== PALB2 (Partner and localizer of BRCA2) in Homo sapiens ==

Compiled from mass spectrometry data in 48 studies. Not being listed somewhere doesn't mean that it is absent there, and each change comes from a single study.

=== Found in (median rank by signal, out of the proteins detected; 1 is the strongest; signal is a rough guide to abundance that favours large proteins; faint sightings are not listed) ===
- KM12L4a cells | rank 2500 of 5600 (1 study)
- blastocyst | rank 2800 of 5800 (1 study)
- germinal vesicle oocytes | rank 3100 of 6000 (1 study)
- 2-cell embryo | rank 3600 of 6100 (1 study)
- Jurkat cells | rank 4400 of 7700 (1 study)
- embryoid bodies | rank 5100 of 9500 (1 study)
- HT-1080 cells | rank 4900 of 8200 (1 study)
- induced pluripotent stem cells | rank 5300 of 9600 (1 study)
- CD4+ T cells | rank 5100 of 7700 (1 study)
- HepG2 cells | rank 5500 of 8200 (1 study)
- iPSC-derived cardiomyocytes | rank 7200 of 11000 (1 study)

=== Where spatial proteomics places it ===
- nucleus | NCI-H1568 cells, HEK293 cells
- centrosome (UniProt gives nucleus) | HEK293 cells
- nucleus, including speckles | HCC827 cells
- high-density nucleosol, including ribosome | MCF7 cells

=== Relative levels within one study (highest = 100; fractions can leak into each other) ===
- MDA-MB-453 cells 100, HCC1599 cells 81, BT-549 cells 66, HCC1937 cells 65, down to SUM185PE cells 45

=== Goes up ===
- primary B cells isolated from human peripheral blood and cultured; EBV infection (4 days) vs uninfected: 1.9× (n=3)
- primary B cells isolated from human peripheral blood and cultured; EBV infection (7 days) vs uninfected: 1.7× (n=3)
- early-stage non-small cell lung cancer tumours; large cell neuroendocrine carcinoma vs adenocarcinoma: 1.4× (n=10)
- human OPM2 multiple myeloma cells; 3 nM carfilzomib (16 h) vs DMSO: 1.4× (n=3)
- human TOV-112D ovarian cancer cells treated with transfection reagent; tRNALeu(TAA) transfection vs no tRNA, both with 100 nM camptothecin: 1.5× (n=3)

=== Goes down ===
- human A375 melanoma cells; riboflavin-deficient vs 1 µM riboflavin medium, 144 h: quantified only in riboflavin 144 h (n=5)
- human A431 epidermoid carcinoma cells; gefitinib (48 h) vs untreated, both with control siRNA: 1.6× (n=3)
- human A673 Ewing sarcoma cells with doxycycline-inducible EWSR1-FLI1 shRNA; doxycycline-induced EWSR1-FLI1 knockdown vs untreated: 1.6× (n=3)
- human CHLA-10 Ewing sarcoma cells with doxycycline-inducible EWSR1-FLI1 shRNA; doxycycline-induced EWSR1-FLI1 knockdown vs untreated: 1.7× (n=3)
- human EW-1 Ewing sarcoma cells with doxycycline-inducible EWSR1-FLI1 shRNA; doxycycline-induced EWSR1-FLI1 knockdown vs untreated: 1.7× (n=3)
- human EW-22 Ewing sarcoma cells with doxycycline-inducible EWSR1-FLI1 shRNA; doxycycline-induced EWSR1-FLI1 knockdown vs untreated: 1.9× (n=3)
- human EW-7 Ewing sarcoma cells with doxycycline-inducible EWSR1-FLI1 shRNA; doxycycline-induced EWSR1-FLI1 knockdown vs untreated: 2.1× (n=3)
- human HEK293 wild-type cells; hypoxia (1% O2, 1 week) vs normoxia (21% O2): 2.2× (n=3)
- human HEK293T cells; chronic heat stress 39 °C for 1 day vs 37 °C, Hsp90α knockout: 1.6× (n=3)
- human HEK293T cells; MG132 vs DMSO in cysteine-free medium: 2.7× (n=4)
- human HepG2 hepatoma cells; acetaminophen vs DMSO vehicle: 1.6× (n=3)
- proliferative early-passage human IMR90 lung fibroblasts; DMAG-17 (3 days) vs untreated: quantified only in untreated (n=3)
- human iPSC-derived cells carrying doxycycline-inducible NGN2, cultured feeder-free; day 7 of neuronal induction vs undifferentiated iPSCs: quantified only in iPSC (n=3)
- human iPSC-derived cells carrying doxycycline-inducible NGN2, cultured feeder-free; day 14 of neuronal induction vs undifferentiated iPSCs: quantified only in iPSC (n=3)
- human induced pluripotent stem cells differentiated into keratinocytes in culture; day 17 of differentiation vs day 0: 5.8× (n=5)
- human KOLF2.1J iPSCs differentiated into neurons in culture; day 7 of neuronal differentiation vs undifferentiated iPSCs: 5.8× (n=5)
- human MHH-ES-1 Ewing sarcoma cells with doxycycline-inducible EWSR1-FLI1 shRNA; doxycycline-induced EWSR1-FLI1 knockdown vs untreated: 2.6× (n=3)
- human PANC-1 pancreatic cancer cells; RMC-7977 (168 h) vs DMSO: 3.1× (n=3)
- human RD-ES Ewing sarcoma cells with doxycycline-inducible EWSR1-FLI1 shRNA; doxycycline-induced EWSR1-FLI1 knockdown vs untreated: 2.3× (n=3)
- human SK-ES-1 Ewing sarcoma cells with doxycycline-inducible EWSR1-FLI1 shRNA; doxycycline-induced EWSR1-FLI1 knockdown vs untreated: 1.7× (n=3)

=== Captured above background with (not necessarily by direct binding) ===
- RNA pull-downs from nuclear extract of human cultured cells; unmodified AMANZI A RNA pull-down vs sense control RNA pull-down: 2.7× (n=3)
- anti-HA pull-downs from human cultured cells arrested in mitosis with nocodazole and treated with BI-2536; PLK1-3HA pull-down vs control pull-down: quantified only in PLK1-3HA (n=6)
- streptavidin pull-downs from human HEK293T cells transiently expressing BirA* fusion proteins; BirA*-LSD1 pull-down vs BirA*-NLS: 2.8× (n=3)
- streptavidin pull-downs from human HEK293T cells transiently expressing BirA* fusion proteins; BirA*-CoREST1 pull-down vs BirA*-NLS: 2.5× (n=3)
- anti-GFP pull-downs from human HEK293T cells transiently expressing GFP-fusion proteins; GFP-TRIB3 N-terminal deletion pull-down vs GFP alone: quantified only in TRIB3 dN (n=3)
- anti-GFP pull-downs from human HEK293T cells transiently expressing GFP-fusion proteins; GFP-TRIB3 C-terminal deletion pull-down vs GFP alone: quantified only in TRIB3 dC (n=3)
- anti-FLAG pull-downs from human MCF10A cells; PALB2 E837K bait pull-down vs no-bait control, both etoposide-treated: quantified only in PALB2 E837K (n=3)
- anti-FLAG pull-downs from human MDA-MB-231 cells; wild-type PALB2 bait pull-down vs no-bait control, both etoposide-treated: 490× (n=3)
- human NCI-H69 small cell lung cancer cells; EZH2 ProtA-TurboID vs IgG control, after DMSO: 3.1× (n=3)
- streptavidin pull-downs of biotinylated proteins from human RKO cells expressing TurboID-TRIM52 vs streptavidin pull-downs of biotinylated proteins from human RKO cells expressing TurboID-EGFP; TurboID-TRIM52 pull-down vs TurboID-EGFP pull-down, both untreated: 2.2× (n=3)
- streptavidin pull-downs of biotinylated proteins from human RKO cells expressing TurboID-TRIM52 vs streptavidin pull-downs of biotinylated proteins from human RKO cells expressing TurboID-EGFP; TurboID-TRIM52 pull-down vs TurboID-EGFP pull-down, both with epoxomicin: 2.7× (n=3)

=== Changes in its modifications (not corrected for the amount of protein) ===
- S172 phosphorylation (Q86YC2): human pancreatic ductal adenocarcinoma cells; copanlisib (24 h) vs vehicle control (24 h): 2.3× lower (n=3)
- S190 phosphorylation (Q86YC2): human NCI-H358 lung cancer cells; MRTX1257 (24 h) vs DMSO: 1.4× lower (n=4)
- S190 phosphorylation (Q86YC2): human HCT116 cells; Salmonella infection (30 min) vs uninfected: 1.9× higher (n=3)
- S190 phosphorylation (Q86YC2): human HCT116 cells; Salmonella infection (2 h) vs uninfected: 1.5× higher (n=3)
- S190 phosphorylation (Q86YC2): human pluripotent stem cells differentiating into cerebral organoids; 4 days vs 0 min of differentiation: 1.4× lower (n=4)
- S190 phosphorylation (Q86YC2): human pluripotent stem cells differentiating into cerebral organoids; 8 days vs 0 min of differentiation: 1.6× lower (n=4)
- S285 phosphorylation (Q86YC2): human A549 cells; HBSS starvation (1 h) vs fed DMEM: 2.4× lower (n=6)
- S376 phosphorylation (Q86YC2): human RPE-1 retinal pigment epithelial cells; DYRK1A(WT)-SFB overexpression vs parental: 2.7× lower (n=4)
- S376 phosphorylation (Q86YC2): human RPE-1 retinal pigment epithelial cells; kinase-dead DYRK1A(K188R)-SFB vs wild-type DYRK1A-SFB overexpression: 2.5× higher (n=4)
- S387 phosphorylation (Q86YC2): human PANC-1 pancreatic carcinoma cells; vvDD-IL2 vaccinia virus infection vs mock: 1.5× lower (n=4)
- S387 phosphorylation (Q86YC2): human RPE1 epithelial cells; DYRK1B-SFB overexpression (doxycycline, 36 h) vs DYRK1B control line: 3.7× lower (n=2)
- S387 phosphorylation (Q86YC2): human RPE-1 retinal pigment epithelial cells; DYRK1A(WT)-SFB overexpression vs parental: 3× lower (n=4)
- S387 phosphorylation (Q86YC2): human RPE-1 retinal pigment epithelial cells; kinase-dead DYRK1A(K188R)-SFB vs wild-type DYRK1A-SFB overexpression: 2.9× higher (n=4)
- S387 phosphorylation (Q86YC2): human pluripotent stem cells differentiating into cerebral organoids; 8 days vs 0 min of differentiation: 1.5× lower (n=4)
- S489 phosphorylation (Q86YC2): human PANC-1 pancreatic carcinoma cells; vvDD-IL2 vaccinia virus infection vs mock: 1.4× lower (n=4)
- S64 phosphorylation (Q86YC2): human OVCAR5 ovarian cancer cells; cisplatin for 24 h vs untreated, V5-CT45 cells: 3.8× higher (n=4)
- S660 phosphorylation (Q86YC2): human retinal pigment epithelial cells; USP7 inhibitor (2 h) vs untreated: 1.8× lower (n=3)
- S660 phosphorylation (Q86YC2): human retinal pigment epithelial cells; USP7 inhibitor (4 h) vs untreated: 1.9× lower (n=2)
- S660 phosphorylation (Q86YC2): human RPE1 epithelial cells; DYRK1B-SFB overexpression (doxycycline, 36 h) vs DYRK1B control line: 6.2× lower (n=2)
- S660 phosphorylation (Q86YC2): human RPE-1 retinal pigment epithelial cells; DYRK1A(WT)-SFB overexpression vs parental: 2.4× lower (n=4)
- S660 phosphorylation (Q86YC2): human RPE-1 retinal pigment epithelial cells; kinase-dead DYRK1A(K188R)-SFB vs wild-type DYRK1A-SFB overexpression: 1.9× higher (n=4)
- S660 phosphorylation (Q86YC2): human SW-480 colorectal adenocarcinoma cells; LB-100 (4 µM, 12 h) vs untreated: 1.8× lower (n=4)
- S781 phosphorylation (Q86YC2): human NCI-H358 lung cancer cells; MRTX1257 (24 h) vs DMSO: 2.4× lower (n=4)
- S781 phosphorylation (Q86YC2): human MIA PaCa-2 pancreatic cancer cells; MRTX1257 (24 h) vs DMSO: 2.3× lower (n=4)
- S781 phosphorylation (Q86YC2): human pluripotent stem cells differentiating into cerebral organoids; 8 days vs 0 min of differentiation: 1.5× lower (n=4)
- S781 phosphorylation (Q86YC2): human SW-480 colorectal adenocarcinoma cells; LB-100 (4 µM, 12 h) vs untreated: 1.6× lower (n=4)
- S781 phosphorylation (Q86YC2): human U2OS osteosarcoma cells; ionizing irradiation vs untreated, RNA-Bee lysis: 2.1× lower (n=3)
- T809 phosphorylation (Q86YC2): human BT-474 cells; 10% serum (10 min) vs untreated: 2.1× lower (n=4)